## Exoc3 – Exocyst complex component 3 in Rattus norvegicus

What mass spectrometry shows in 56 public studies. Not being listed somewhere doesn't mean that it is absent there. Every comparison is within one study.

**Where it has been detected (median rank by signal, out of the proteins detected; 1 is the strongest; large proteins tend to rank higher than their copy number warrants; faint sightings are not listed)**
  lateral septum [no. 950 of 3800 (1 study)]
  NR8383 macrophages [no. 710 of 1300 (1 study)]
  cerebral cortex [no. 1200 of 3900 (1 study)]
  NR8383 cells [no. 1300 of 3700 (2 studies, 700 to 2000)]
  kidney [no. 1600 of 5100 (5 studies, 1300 to 3000)]
  medial prefrontal cortex [no. 1600 of 4500 (1 study)]
  cortical neurons [no. 1600 of 4700 (1 study)]
  hippocampus [no. 1600 of 4400 (9 studies, middle half 1500 to 1900)]
  medial amygdala [no. 1700 of 4500 (1 study)]
  brain [no. 1500 of 3300 (7 studies, 830 to 2200)]
  frontal cortex [no. 1900 of 5800 (2 studies, 1900 to 2000)]
  neurointermediate lobe of pituitary [no. 2200 of 7400 (2 studies, 1400 to 3000)]
  neocortex [no. 1500 of 3300 (1 study)]
  lung [no. 2100 of 6400 (2 studies, 1700 to 2500)]
  kidney tubules [no. 2100 of 5900 (1 study)]
  glomerulus [no. 2200 of 6200 (1 study)]
  bone marrow mesenchymal stromal cells [no. 2400 of 7300 (1 study)]
  cerebellum molecular layer [no. 2200 of 5100 (1 study)]
  spinal cord [no. 2500 of 6200 (3 studies, 1200 to 3300)]
  cerebellar white matter [no. 2200 of 4900 (1 study)]
  PC12 cells [no. 1700 of 2900 (2 studies, 1000 to 2400)]
  INS-1E cells [no. 3300 of 10000 (1 study)]
  prostate [no. 2000 of 3900 (1 study)]
  left atrium [no. 2500 of 5600 (1 study)]
  left ventricle [no. 2500 of 5400 (1 study)]
  spleen [no. 1800 of 2600 (1 study)]
  cultured neuronal cells [no. 2800 of 6300 (1 study)]
  right atrium [no. 2700 of 5700 (1 study)]
  heart [no. 2900 of 6400 (3 studies, 2700 to 4000)]
  nucleus accumbens [no. 2800 of 5900 (2 studies, 1700 to 3900)]
  right ventricle [no. 2800 of 5300 (1 study)]
  trigeminal ganglion [no. 2700 of 4800 (1 study)]
  INS-1 832/13 cells [no. 2200 of 3200 (1 study)]
  heart primordium [no. 3300 of 7200 (1 study)]
  primitive heart tube [no. 3500 of 7100 (1 study)]
  Sertoli cells [no. 2700 of 4400 (1 study)]
  R28 cells [no. 2700 of 4200 (1 study)]
  cardiomyocytes [no. 3100 of 5500 (1 study)]
  INS-1 cells [no. 3000 of 4600 (1 study)]

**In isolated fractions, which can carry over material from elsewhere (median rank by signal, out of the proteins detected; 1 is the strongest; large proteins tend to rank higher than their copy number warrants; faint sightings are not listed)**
  cultured neurons, membranes [no. 620 of 2300 (1 study)]
  brain, synaptic vesicles [no. 880 of 3200 (1 study)]
  INS-1E cells, cytoplasm [no. 1700 of 6800 (1 study)]
  frontal cortex, synaptosomes [no. 1700 of 6700 (1 study)]
  L6 myoblasts, membranes [no. 1700 of 6200 (1 study)]

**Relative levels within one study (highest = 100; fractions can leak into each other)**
  fractions of INS-1E cells: cytoplasm 100, whole 35, membranes 16, nucleus 7

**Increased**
  left ventricular myocardium of adult male Sprague-Dawley rats; 4 h after 13.5 min ischemia-reperfusion vs early time point, without preconditioning: 1.4× (n=8)

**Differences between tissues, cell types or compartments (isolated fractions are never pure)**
  Rattus norvegicus INS-1E cells; cytoplasm vs total lysate: 2.1× higher (n=3)
  Rattus norvegicus INS-1E cells; membrane fraction vs total lysate: 2.6× lower (n=3)
  Rattus norvegicus INS-1E cells; nucleus vs total lysate: 4.9× lower (n=3)
  Rattus norvegicus; liver vs brain: 3.6× lower (n=8, technical repeats)